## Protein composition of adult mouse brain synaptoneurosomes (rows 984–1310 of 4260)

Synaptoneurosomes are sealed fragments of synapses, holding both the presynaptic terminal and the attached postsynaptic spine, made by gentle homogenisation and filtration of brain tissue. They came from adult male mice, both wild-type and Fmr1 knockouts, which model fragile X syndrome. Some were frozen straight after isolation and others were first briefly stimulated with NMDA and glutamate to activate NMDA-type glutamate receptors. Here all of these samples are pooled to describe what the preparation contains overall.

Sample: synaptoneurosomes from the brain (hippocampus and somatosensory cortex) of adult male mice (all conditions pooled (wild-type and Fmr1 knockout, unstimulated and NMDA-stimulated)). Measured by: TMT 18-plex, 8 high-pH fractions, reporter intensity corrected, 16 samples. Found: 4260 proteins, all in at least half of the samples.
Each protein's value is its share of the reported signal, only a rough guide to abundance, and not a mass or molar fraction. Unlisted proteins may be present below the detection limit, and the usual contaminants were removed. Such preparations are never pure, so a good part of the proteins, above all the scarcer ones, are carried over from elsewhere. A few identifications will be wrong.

Rank,Symbol,Protein,Share (%),Annotated in
984,Cacybp,Calcyclin-binding protein,0.022,nucleus and cytoplasm
985,Psma5,Proteasome subunit alpha type-5,0.022,cytoplasm and nucleus
986,Erlin2,Erlin-2,0.022,endoplasmic reticulum
987,Micu3,"Calcium uptake protein 3, mitochondrial",0.022,mitochondrion
988,Srr,Serine racemase,0.022,
989,Cdc42bpb,Serine/threonine-protein kinase MRCK beta,0.022,cytoplasm and cell membrane
990,Dhrs4,Dehydrogenase/reductase SDR family member 4,0.022,peroxisome
991,Ap2s1,AP-2 complex subunit sigma,0.022,cell membrane and membrane
992,Pdia4,Protein disulfide-isomerase A4,0.022,endoplasmic reticulum and melanosome
993,Apoo,MICOS complex subunit Mic26,0.021,mitochondrion and endoplasmic reticulum
994,H2bu2/H2bc26/H2bc21,H2B.U histone 2,0.021,nucleus and chromosome
995,Plcl2,Inactive phospholipase C-like protein 2,0.021,cytoplasm
996,Rpl6,Large ribosomal subunit protein eL6,0.021,cytoplasm and cytosol
997,Cdc37,Hsp90 co-chaperone Cdc37,0.021,cytoplasm
998,Psmc4,26S proteasome regulatory subunit 6B,0.021,cytoplasm and nucleus
999,Ndufb3,NADH dehydrogenase [ubiquinone] 1 beta subcomplex subunit 3,0.021,mitochondrion
1000,Agap3,"Arf-GAP with GTPase, ANK repeat and PH domain-containing protein 3",0.021,cytoplasm
1001,Prdx4,Peroxiredoxin-4,0.021,cytoplasm and endoplasmic reticulum
1002,Gfm1,"Elongation factor G, mitochondrial",0.021,mitochondrion
1003,Por,NADPH--cytochrome P450 reductase,0.021,endoplasmic reticulum
1004,Tmx1,Thioredoxin-related transmembrane protein 1,0.021,endoplasmic reticulum and mitochondrion
1005,Tom1l2,TOM1-like protein 2,0.021,
1006,Abi2,Abl interactor 2,0.021,
1007,Rab35,Ras-related protein Rab-35,0.021,cell membrane and membrane
1008,Gsn,Gelsolin,0.021,cytoplasm and cytoskeleton
1009,Acadm,"Medium-chain specific acyl-CoA dehydrogenase, mitochondrial",0.021,mitochondrion
1010,Dock4,Dedicator of cytokinesis protein 4,0.021,cell membrane and cytoplasm
1011,Agfg1,Arf-GAP domain and FG repeat-containing protein 1,0.021,nucleus and cytoplasmic vesicle
1012,Ermn,Ermin,0.021,cytoplasm and cytoskeleton
1013,Rpl7a,Large ribosomal subunit protein eL8,0.021,cytoplasm
1014,Gpc4,Glypican-4,0.021,cell membrane and secreted
1015,Arhgap1,Rho GTPase activating protein 1,0.021,
1016,Gucy1a2,Guanylate cyclase soluble subunit alpha-2,0.021,
1017,Epn1,Epsin-1,0.021,cytoplasm and cell membrane
1018,Dnajc11,DnaJ homolog subfamily C member 11,0.021,mitochondrion
1019,Vps26b,Vacuolar protein sorting-associated protein 26B,0.021,cytoplasm and membrane
1020,Rasal2,RAS protein activator like 2,0.021,
1021,Esd,S-formylglutathione hydrolase,0.021,cytoplasm and cytoplasmic vesicle
1022,Hnrnpa0,Heterogeneous nuclear ribonucleoprotein A0,0.021,nucleus
1023,Gripap1,GRIP1-associated protein 1,0.021,early endosome membrane and recycling endosome membrane
1024,Dnm2,Dynamin-2,0.021,cytoplasm and cytoskeleton
1025,Snx4,Sorting nexin-4,0.021,early endosome and early endosome membrane
1026,Rhog,Rho-related GTP-binding protein RhoG,0.021,cell membrane
1027,Cul3,Cullin-3,0.021,nucleus and Golgi
1028,Gsr,"Glutathione reductase, mitochondrial",0.021,mitochondrion and cytoplasm
1029,Dip2b,Disco-interacting protein 2 homolog B,0.021,cell projection and dendrite
1030,Agk,"Acylglycerol kinase, mitochondrial",0.021,mitochondrion
1031,Cul2,Cullin-2,0.021,nucleus
1032,Ttll12,Tubulin--tyrosine ligase-like protein 12,0.02,cytoplasm and midbody
1033,Aldh9a1,4-trimethylaminobutyraldehyde dehydrogenase,0.02,cytoplasm and cytosol
1034,Itpka,Inositol-trisphosphate 3-kinase A,0.02,cytoplasm and cytoskeleton
1035,Omg,Oligodendrocyte-myelin glycoprotein,0.02,cell membrane
1036,Cops3,COP9 signalosome complex subunit 3,0.02,cytoplasm and nucleus
1037,Ehd1,EH domain-containing protein 1,0.02,recycling endosome membrane and early endosome membrane
1038,Psmb1,Proteasome subunit beta type-1,0.02,cytoplasm and nucleus
1039,Cacng3,Voltage-dependent calcium channel gamma-3 subunit,0.02,membrane
1040,Gnb5,Guanine nucleotide-binding protein subunit beta-5,0.02,membrane
1041,Rps3,Small ribosomal subunit protein uS3,0.02,cytoplasm and nucleus
1042,Adk,Adenosine kinase,0.02,nucleus and cytoplasm
1043,Llgl1,Lethal(2) giant larvae protein homolog 1,0.02,early endosome membrane and Golgi
1044,Pkp4,Plakophilin-4,0.02,cell junction and desmosome
1045,Dhx9,ATP-dependent RNA helicase A,0.02,nucleus and nucleoplasm
1046,Fhl1,Four and a half LIM domains protein 1,0.02,cytoplasm and nucleus
1047,Acot1,Acyl-coenzyme A thioesterase 1,0.02,cytoplasm and cytosol
1048,Grm7,Metabotropic glutamate receptor 7,0.02,cell membrane
1049,Kctd12,BTB/POZ domain-containing protein KCTD12,0.02,presynaptic cell membrane and postsynaptic cell membrane
1050,Tpd52,Tumor protein D52,0.02,
1051,Nf1,Neurofibromin,0.02,nucleus and nucleolus
1052,Rpl12,Large ribosomal subunit protein uL11,0.02,cytoplasm
1053,Eci1,"Enoyl-CoA delta isomerase 1, mitochondrial",0.02,mitochondrion
1054,Gad1,Glutamate decarboxylase 1,0.02,
1055,Cdh11,Cadherin-11,0.02,cell membrane
1056,Lyrm4,LYR motif-containing protein 4,0.02,mitochondrion and nucleus
1057,Ttc7b,Tetratricopeptide repeat protein 7B,0.02,cytoplasm and cytosol
1058,Inpp4a,Inositol polyphosphate-4-phosphatase type I A,0.02,early endosome membrane and recycling endosome membrane
1059,Aco1,Cytoplasmic aconitate hydratase,0.02,cytoplasm and cytosol
1060,Aspa,Aspartoacylase,0.02,cytoplasm and nucleus
1061,Hibadh,"3-hydroxyisobutyrate dehydrogenase, mitochondrial",0.02,mitochondrion
1062,Fah,Fumarylacetoacetase,0.02,
1063,Exoc8,Exocyst complex component 8,0.02,cytoplasm and perinuclear region
1064,Ubxn6,UBX domain-containing protein 6,0.02,cytoplasm and cytosol
1065,Mtch2,Mitochondrial carrier homolog 2,0.02,mitochondrion
1066,Fdps,Farnesyl pyrophosphate synthase,0.02,cytoplasm
1067,Usp14,Ubiquitin carboxyl-terminal hydrolase 14,0.02,cytoplasm and cell membrane
1068,Chchd3,MICOS complex subunit Mic19,0.02,mitochondrion and cytoplasm
1069,Ngef,Ephexin-1,0.02,cytoplasm and membrane
1070,Rimbp2,RIMS-binding protein 2,0.02,cell membrane and synapse
1071,Pdhx,"Pyruvate dehydrogenase protein X component, mitochondrial",0.02,mitochondrion
1072,Cops2,COP9 signalosome complex subunit 2,0.019,cytoplasm and nucleus
1073,Mpc2,Mitochondrial pyruvate carrier 2,0.019,mitochondrion
1074,Timm44,Mitochondrial import inner membrane translocase subunit TIM44,0.019,mitochondrion
1075,Strn4,Striatin-4,0.019,cytoplasm and membrane
1076,Cnrip1,CB1 cannabinoid receptor-interacting protein 1,0.019,
1077,Cyb5r1,NADH-cytochrome b5 reductase 1,0.019,membrane
1078,Psmd6,26S proteasome non-ATPase regulatory subunit 6,0.019,
1079,Sars1,"Serine--tRNA ligase, cytoplasmic",0.019,cytoplasm and nucleus
1080,Evl,Ena/VASP-like protein,0.019,cytoplasm and cytoskeleton
1081,Slc30a3,Probable proton-coupled zinc antiporter SLC30A3,0.019,cytoplasmic vesicle and secretory vesicle
1082,Pdk3,"[Pyruvate dehydrogenase (acetyl-transferring)] kinase isozyme 3, mitochondrial",0.019,mitochondrion
1083,Ssbp1,"Single-stranded DNA-binding protein, mitochondrial",0.019,mitochondrion
1084,Begain,Brain-enriched guanylate kinase-associated protein,0.019,cytoplasm and membrane
1085,Vim,Vimentin,0.019,cytoplasm and cytoskeleton
1086,Crk,Adapter molecule crk,0.019,cytoplasm and cell membrane
1087,Cacng8,Voltage-dependent calcium channel gamma-8 subunit,0.019,cell membrane and postsynaptic density membrane
1088,Adss2,Adenylosuccinate synthetase isozyme 2,0.019,cytoplasm and mitochondrion
1089,Tspan2,Tetraspanin-2,0.019,membrane
1090,Hapln4,Hyaluronan and proteoglycan link protein 4,0.019,secreted and extracellular space
1091,Tpd52l2,Tumor protein D54,0.019,
1092,Emb,Embigin,0.019,cell membrane and synapse
1093,Hagh,"Hydroxyacylglutathione hydrolase, mitochondrial",0.019,mitochondrion and cytoplasm
1094,Rps19,Small ribosomal subunit protein eS19,0.019,cytoplasm and nucleus
1095,Chordc1,Cysteine and histidine-rich domain-containing protein 1,0.019,
1096,Abl2,Tyrosine-protein kinase ABL2,0.019,cytoplasm and cytoskeleton
1097,Kcna2,Potassium voltage-gated channel subfamily A member 2,0.019,cell membrane and membrane
1098,Dbt,"Lipoamide acyltransferase component of branched-chain alpha-keto acid dehydrogenase complex, mitochondrial",0.019,mitochondrion
1099,Mark1,Serine/threonine-protein kinase MARK1,0.019,cell membrane and cytoplasm
1100,Gap43,Neuromodulin,0.019,cell membrane and cell projection
1101,Gnl1,Guanine nucleotide-binding protein-like 1,0.019,
1102,Dynlrb1,Dynein light chain roadblock-type 1,0.019,cytoplasm and cytoskeleton
1103,Slc24a2,Sodium/potassium/calcium exchanger 2,0.019,cell membrane
1104,Hnrnpdl,Heterogeneous nuclear ribonucleoprotein D-like,0.019,nucleus and cytoplasm
1105,Ppp5c,Serine/threonine-protein phosphatase 5,0.019,nucleus and cytoplasm
1106,Hnrnpm,Heterogeneous nuclear ribonucleoprotein M,0.019,nucleus
1107,Clint1,Clathrin interactor 1,0.019,cytoplasm and perinuclear region
1108,Hycc2,Hyccin 2,0.019,cytoplasm and cytosol
1109,Lypla2,Acyl-protein thioesterase 2,0.019,cytoplasm
1110,Marcks,Myristoylated alanine-rich C-kinase substrate,0.019,cell membrane and cytoplasm
1111,Clybl,"Citramalyl-CoA lyase, mitochondrial",0.019,mitochondrion
1112,Rps15,Small ribosomal subunit protein uS19,0.019,cytoplasm
1113,Hecw2,E3 ubiquitin-protein ligase HECW2,0.019,cytoplasm and cytoskeleton
1114,Smpd3,Sphingomyelin phosphodiesterase 3,0.019,Golgi and cell membrane
1115,Src,Proto-oncogene tyrosine-protein kinase Src,0.019,cell membrane and mitochondrion
1116,S100a1,Protein S100-A1,0.019,cytoplasm and sarcoplasmic reticulum
1117,Gucy1b1,Guanylate cyclase soluble subunit beta-1,0.019,cytoplasm
1118,Dusp3,Dual specificity protein phosphatase 3,0.019,nucleus and cytoplasm
1119,Ddx5,Probable ATP-dependent RNA helicase DDX5,0.019,nucleus and nucleolus
1120,Naxe,NAD(P)H-hydrate epimerase,0.019,mitochondrion and secreted
1121,Cpm,Carboxypeptidase M,0.019,cell membrane
1122,Cd9,CD9 antigen,0.019,cell membrane and membrane
1123,Ktn1,Kinectin,0.019,
1124,Prkaca,cAMP-dependent protein kinase catalytic subunit alpha,0.019,cytoplasm and cell membrane
1125,Map7d1,MAP7 domain containing 1,0.019,
1126,Mtpn,Myotrophin,0.019,cytoplasm and nucleus
1127,Glrx,Glutaredoxin-1,0.019,cytoplasm
1128,Adsl,Adenylosuccinate lyase,0.019,
1129,Gng13,Guanine nucleotide-binding protein G(I)/G(S)/G(O) subunit gamma-13,0.019,cell membrane
1130,Hist1h2af/H2ac6/Hist1h2an/…,Histone H2A type 1-F,0.019,nucleus and chromosome
1131,Prrt2,Proline-rich transmembrane protein 2,0.019,cell membrane and presynaptic cell membrane
1132,Prkar1b,cAMP-dependent protein kinase type I-beta regulatory subunit,0.018,cell membrane
1133,Picalm,Phosphatidylinositol-binding clathrin assembly protein,0.018,cell membrane and membrane
1134,Hsd17b10,3-hydroxyacyl-CoA dehydrogenase type-2,0.018,mitochondrion
1135,Ndufv3,NADH:ubiquinone oxidoreductase core subunit V3,0.018,
1136,Nedd8,Ubiquitin-like protein NEDD8,0.018,nucleus
1137,Actr10,Actin-related protein 10,0.018,cytoplasm and cytoskeleton
1138,Nedd4,E3 ubiquitin-protein ligase NEDD4,0.018,cytoplasm and nucleus
1139,Cacna1e,Voltage-dependent R-type calcium channel subunit alpha-1E,0.018,membrane
1140,Nebl,LIM zinc-binding domain-containing Nebulette,0.018,cytoplasm
1141,Rab18,Ras-related protein Rab-18,0.018,endoplasmic reticulum and Golgi
1142,Cd34,Hematopoietic progenitor cell antigen CD34,0.018,membrane
1143,Sugt1,Protein SGT1 homolog,0.018,cytoplasm and nucleus
1144,Acsf2,"Medium-chain acyl-CoA ligase ACSF2, mitochondrial",0.018,mitochondrion
1145,Hmgcl,"Hydroxymethylglutaryl-CoA lyase, mitochondrial",0.018,mitochondrion and peroxisome
1146,Atp5mf,"ATP synthase F(0) complex subunit f, mitochondrial",0.018,mitochondrion
1147,Wdfy3,WD repeat and FYVE domain-containing protein 3,0.018,nucleus and cytoplasm
1148,Erc1,ELKS/RAB6-interacting/CAST family member 1,0.018,
1149,Eif3j2/Eif3j1,Eukaryotic translation initiation factor 3 subunit J-B,0.018,cytoplasm
1150,Lasp1,LIM and SH3 domain protein 1,0.018,cytoplasm and cell cortex
1151,Cyb5b,Cytochrome b5 type B,0.018,mitochondrion
1152,Ddah2,Putative hydrolase DDAH2,0.018,cytoplasm and mitochondrion
1153,Rplp2,Large ribosomal subunit protein P2,0.018,
1154,Wdr13,WD repeat-containing protein 13,0.018,nucleus
1155,Cacng2,Voltage-dependent calcium channel gamma-2 subunit,0.018,membrane and synapse
1156,Slc17a6,Vesicular glutamate transporter 2,0.018,cytoplasmic vesicle and secretory vesicle
1157,Capn5,Calpain-5,0.018,
1158,Appl1,DCC-interacting protein 13-alpha,0.018,early endosome membrane and nucleus
1159,Psmd5,26S proteasome non-ATPase regulatory subunit 5,0.018,
1160,Tuba1b,Tubulin alpha-1B chain,0.018,cytoplasm and cytoskeleton
1161,Apc,Adenomatous polyposis coli protein,0.018,cell junction and adherens junction
1162,Mical3,[F-actin]-monooxygenase MICAL3,0.018,cytoplasm and cell cortex
1163,Cbx5,Chromobox protein homolog 5,0.018,nucleus and chromosome
1164,Grn,Progranulin,0.018,secreted and lysosome
1165,Mrpl12,Large ribosomal subunit protein bL12m,0.018,mitochondrion
1166,Alad,Delta-aminolevulinic acid dehydratase,0.018,cytoplasm and cytosol
1167,Rhot1,Mitochondrial Rho GTPase 1,0.018,mitochondrion
1168,Wdr48,WD repeat-containing protein 48,0.018,nucleus and cytoplasm
1169,Enah,Protein enabled homolog,0.018,cytoplasm and cytoskeleton
1170,Eef1a2,Elongation factor 1-alpha 2,0.017,endoplasmic reticulum
1171,Ctnnd1,Catenin delta-1,0.017,cell junction and adherens junction
1172,Ppp1ca,Serine/threonine-protein phosphatase PP1-alpha catalytic subunit,0.017,cytoplasm and nucleus
1173,Ctsb,Cathepsin B,0.017,lysosome and melanosome
1174,Nptx1,Neuronal pentraxin-1,0.017,secreted and cytoplasmic vesicle
1175,Pdk2,"[Pyruvate dehydrogenase (acetyl-transferring)] kinase isozyme 2, mitochondrial",0.017,mitochondrion
1176,Gng4,Guanine nucleotide-binding protein G(I)/G(S)/G(O) subunit gamma-4,0.017,cell membrane
1177,Dclk2,Serine/threonine-protein kinase DCLK2,0.017,cytoplasm and cytoskeleton
1178,Ndufb9,NADH dehydrogenase [ubiquinone] 1 beta subcomplex subunit 9,0.017,mitochondrion
1179,Cd82,CD82 antigen,0.017,cell membrane and cytoplasmic vesicle
1180,Nfs1,Cysteine desulfurase,0.017,mitochondrion
1181,Srrm2,Serine/arginine repetitive matrix protein 2,0.017,nucleus
1182,Mtor,Serine/threonine-protein kinase mTOR,0.017,lysosome and endoplasmic reticulum
1183,Ndufs7,"NADH dehydrogenase [ubiquinone] iron-sulfur protein 7, mitochondrial",0.017,mitochondrion
1184,Rab21,Ras-related protein Rab-21,0.017,endoplasmic reticulum and Golgi
1185,Eif4b,Eukaryotic translation initiation factor 4B,0.017,
1186,Clu,Clusterin,0.017,secreted and nucleus
1187,Lancl1,Glutathione S-transferase LANCL1,0.017,cytoplasm and cell membrane
1188,Pmm1,Phosphomannomutase 1,0.017,cytoplasm
1189,Pak5,Serine/threonine-protein kinase PAK 5,0.017,mitochondrion and cytoplasm
1190,Uqcrq,Cytochrome b-c1 complex subunit 8,0.017,mitochondrion
1191,Vat1l,Synaptic vesicle membrane protein VAT-1 homolog-like,0.017,
1192,Ptpra,Receptor-type tyrosine-protein phosphatase alpha,0.017,cell membrane and cell junction
1193,Exog,"Nuclease EXOG, mitochondrial",0.017,mitochondrion
1194,Dhodh,"Dihydroorotate dehydrogenase (quinone), mitochondrial",0.017,mitochondrion
1195,Slc4a8,Electroneutral sodium bicarbonate exchanger 1,0.017,cell membrane and apical cell membrane
1196,Atp1b3,Sodium/potassium-transporting ATPase subunit beta-3,0.017,apical cell membrane and basolateral cell membrane
1197,Eef1g,Elongation factor 1-gamma,0.017,
1198,Rad23b,UV excision repair protein RAD23 homolog B,0.017,nucleus and cytoplasm
1199,Prep,Prolyl endopeptidase,0.017,cytoplasm
1200,Uso1,General vesicular transport factor p115,0.017,cytoplasm and cytosol
1201,Prodh,"Proline dehydrogenase 1, mitochondrial",0.017,mitochondrion
1202,Crat,Carnitine O-acetyltransferase,0.017,endoplasmic reticulum and peroxisome
1203,Mtx1,Metaxin-1,0.017,mitochondrion
1204,Rps14,Small ribosomal subunit protein uS11,0.017,cytoplasm and nucleus
1205,Fmnl2,Formin-like protein 2,0.017,
1206,Magi2,"Membrane-associated guanylate kinase, WW and PDZ domain-containing protein 2",0.017,cytoplasm and late endosome
1207,Rpl17,Large ribosomal subunit protein uL22,0.017,cytoplasm
1208,Gabrb3,Gamma-aminobutyric acid receptor subunit beta-3,0.017,postsynaptic cell membrane and cell membrane
1209,Snap47,Synaptosomal-associated protein 47,0.017,endomembrane system and cytoplasm
1210,Traf3,TNF receptor-associated factor 3,0.017,cytoplasm and endosome
1211,Ggt7,Glutathione hydrolase 7,0.017,membrane
1212,Pck2,"Phosphoenolpyruvate carboxykinase [GTP], mitochondrial",0.017,mitochondrion
1213,Gabbr1,Gamma-aminobutyric acid type B receptor subunit 1,0.017,cell membrane and postsynaptic cell membrane
1214,Scamp3,Secretory carrier-associated membrane protein 3,0.017,membrane
1215,Mark3,MAP/microtubule affinity-regulating kinase 3,0.017,cell membrane and cell projection
1216,Arpc4,Actin-related protein 2/3 complex subunit 4,0.017,cytoplasm and cytoskeleton
1217,Pccb,"Propionyl-CoA carboxylase beta chain, mitochondrial",0.017,mitochondrion
1218,Bcas3,BCAS3 microtubule associated cell migration factor,0.017,nucleus and cytoplasm
1219,Gspt1,Eukaryotic peptide chain release factor GTP-binding subunit ERF3A,0.017,
1220,Taldo1,Transaldolase,0.017,nucleus and cytoplasm
1221,Abhd6,Monoacylglycerol lipase ABHD6,0.017,late endosome membrane and lysosome
1222,Myl12b/Myl9,Myosin regulatory light chain 12B,0.017,
1223,Ank1,Ankyrin-1,0.017,cytoplasm and cytoskeleton
1224,Rabep1,Rab GTPase-binding effector protein 1,0.017,cytoplasm and early endosome
1225,Tmx3,Protein disulfide-isomerase TMX3,0.017,endoplasmic reticulum
1226,Pcyox1,Prenylcysteine oxidase 1,0.016,lysosome
1227,Tecpr1,Tectonin beta-propeller repeat-containing protein 1,0.016,cytoplasmic vesicle and autophagosome membrane
1228,Gabarapl2,Gamma-aminobutyric acid receptor-associated protein-like 2,0.016,cytoplasmic vesicle and autophagosome
1229,Ahsa1,Activator of 90 kDa heat shock protein ATPase homolog 1,0.016,cytoplasm and cytosol
1230,Tars1,"Threonine--tRNA ligase 1, cytoplasmic",0.016,cytoplasm
1231,Cdk5,Cyclin-dependent kinase 5,0.016,nucleus and cytoplasm
1232,Gna11,Guanine nucleotide-binding protein subunit alpha-11,0.016,cell membrane and cytoplasm
1233,Timm10,Mitochondrial import inner membrane translocase subunit Tim10,0.016,mitochondrion
1234,Vbp1,Prefoldin subunit 3,0.016,cytoplasm and nucleus
1235,Atox1,Copper transport protein ATOX1,0.016,
1236,Dab2ip,Disabled homolog 2-interacting protein,0.016,cytoplasm and cell membrane
1237,Decr1,"2,4-dienoyl-CoA reductase [(3E)-enoyl-CoA-producing], mitochondrial",0.016,mitochondrion
1238,Fech,"Ferrochelatase, mitochondrial",0.016,mitochondrion
1239,Rab39b,Ras-related protein Rab-39B,0.016,cell membrane and cytoplasmic vesicle membrane
1240,Ppm1a,Protein phosphatase 1A,0.016,nucleus and cytoplasm
1241,Snx12,Sorting nexin-12,0.016,membrane
1242,Nenf,Neudesin,0.016,secreted and extracellular space
1243,Dgkb,Diacylglycerol kinase beta,0.016,postsynaptic cell membrane and cell membrane
1244,Trim9,Tripartite motif-containing 9,0.016,
1245,Ptges3,Prostaglandin E synthase 3,0.016,cytoplasm
1246,Npm1,Nucleophosmin,0.016,nucleus and nucleolus
1247,Cfl2,Cofilin-2,0.016,nucleus and cytoplasm
1248,Fsd1,Fibronectin type III and SPRY domain-containing protein 1,0.016,cytoplasm and cytoskeleton
1249,Mtch1,Mitochondrial carrier homolog 1,0.016,mitochondrion
1250,Serpinb6,Serpin B6,0.016,cytoplasm
1251,Yars1,"Tyrosine--tRNA ligase, cytoplasmic",0.016,cytoplasm and nucleus
1252,Adgrb1,Adhesion G protein-coupled receptor B1,0.016,cell membrane and cell projection
1253,Tfg,TFG protein,0.016,
1254,Lrpap1,Alpha-2-macroglobulin receptor-associated protein,0.016,rough endoplasmic reticulum lumen and endoplasmic reticulum
1255,Ppp1r1a,Protein phosphatase 1 regulatory subunit 1A,0.016,
1256,Uqcr10,Cytochrome b-c1 complex subunit 9,0.016,mitochondrion
1257,Rims2,Regulating synaptic membrane exocytosis protein 2,0.016,synapse and synaptosome
1258,Ranbp1,Ran-specific GTPase-activating protein,0.016,
1259,Plch2,"1-phosphatidylinositol 4,5-bisphosphate phosphodiesterase eta-2",0.016,cytoplasm and cell membrane
1260,Ndrg1,Protein NDRG1,0.016,cytoplasm and cytosol
1261,Sh3kbp1,SH3 domain-containing kinase-binding protein 1,0.016,cytoplasm and cytoskeleton
1262,Ndufb1,NADH dehydrogenase [ubiquinone] 1 beta subcomplex subunit 1,0.016,mitochondrion
1263,Pcdh7,Protocadherin 7,0.016,
1264,Eloc,Elongin-C,0.016,nucleus
1265,Aldh4a1,"Delta-1-pyrroline-5-carboxylate dehydrogenase, mitochondrial",0.016,mitochondrion
1266,Bclaf1,Bcl-2-associated transcription factor 1,0.016,cytoplasm and nucleus
1267,Wipf2,WAS/WASL-interacting protein family member 2,0.016,cytoplasm and cytoskeleton
1268,Khdrbs3,"KH domain-containing, RNA-binding, signal transduction-associated protein 3",0.016,nucleus
1269,Sf3b1,Splicing factor 3B subunit 1,0.016,nucleus
1270,Psmc2,26S proteasome regulatory subunit 7,0.015,cytoplasm
1271,Ak5,Adenylate kinase isoenzyme 5,0.015,cytoplasm
1272,Tpm4,Tropomyosin alpha-4 chain,0.015,cytoplasm and cytoskeleton
1273,Ptpn23,Tyrosine-protein phosphatase non-receptor type 23,0.015,nucleus and cytoplasm
1274,Akr7a2,Aflatoxin B1 aldehyde reductase member 2,0.015,mitochondrion and Golgi
1275,Pdap1,28 kDa heat- and acid-stable phosphoprotein,0.015,
1276,Sec23a,Protein transport protein Sec23A,0.015,cytoplasmic vesicle and copii-coated vesicle membrane
1277,Acaca,Acetyl-CoA carboxylase 1,0.015,cytoplasm and cytosol
1278,Fis1,Mitochondrial fission 1 protein,0.015,mitochondrion and peroxisome
1279,Wipi2,WD repeat domain phosphoinositide-interacting protein 2,0.015,preautophagosomal structure membrane
1280,Atp5if1,"ATPase inhibitor, mitochondrial",0.015,mitochondrion
1281,Homer2,Homer protein homolog 2,0.015,cytoplasm and cell membrane
1282,Adam11,Disintegrin and metalloproteinase domain-containing protein 11,0.015,presynaptic cell membrane and perikaryon
1283,Stam,Signal transducing adapter molecule 1,0.015,cytoplasm and early endosome membrane
1284,Srsf3,Serine/arginine-rich splicing factor 3,0.015,nucleus and cytoplasm
1285,Avl9,Late secretory pathway protein AVL9 homolog,0.015,recycling endosome and membrane
1286,Gpc1,Glypican-1,0.015,cell membrane and endosome
1287,Huwe1,E3 ubiquitin-protein ligase HUWE1,0.015,cytoplasm and nucleus
1288,Ckap4,Cytoskeleton-associated protein 4,0.015,endoplasmic reticulum and cell membrane
1289,Xkr4,XK-related protein 4,0.015,cell membrane
1290,Fermt2,Fermitin family homolog 2,0.015,cytoplasm and cell cortex
1291,Timm50,Mitochondrial import inner membrane translocase subunit TIM50,0.015,mitochondrion
1292,Mff,Mitochondrial fission factor,0.015,mitochondrion and peroxisome
1293,Sco1,"Protein SCO1 homolog, mitochondrial",0.015,mitochondrion
1294,Serbp1,SERPINE1 mRNA-binding protein 1,0.015,cytoplasm and nucleus
1295,Sema7a,Semaphorin-7A,0.015,cell membrane
1296,Nrn1,Neuritin,0.015,cell membrane and synapse
1297,Kras,GTPase KRas,0.015,cell membrane and endomembrane system
1298,Gnpda1,Glucosamine-6-phosphate deaminase 1,0.015,cytoplasm
1299,Abhd12,Lysophosphatidylserine lipase ABHD12,0.015,endoplasmic reticulum and mitochondrion
1300,Ppm1e,Protein phosphatase 1E,0.015,nucleus and cytoplasm
1301,Ppp1r2,Protein phosphatase inhibitor 2,0.015,
1302,Rpl24,Large ribosomal subunit protein eL24,0.015,cytoplasm
1303,Strap,Serine-threonine kinase receptor-associated protein,0.015,cytoplasm and nucleus
1304,Hmox2,Heme oxygenase 2,0.015,microsome membrane and endoplasmic reticulum
1305,Rps2,Small ribosomal subunit protein uS5,0.015,cytoplasm and nucleus
1306,Bphl,Serine hydrolase BPHL,0.015,mitochondrion
1307,Myo1d,Unconventional myosin-Id,0.015,cytoplasm and perikaryon
1308,Nap1l1,Nucleosome assembly protein 1-like 1,0.015,nucleus and cytoplasm
1309,Ppp2r5a,Serine/threonine-protein phosphatase 2A 56 kDa regulatory subunit alpha isoform,0.015,cytoplasm and nucleus
1310,Atp5f1e,"ATP synthase F(1) complex subunit epsilon, mitochondrial",0.015,mitochondrion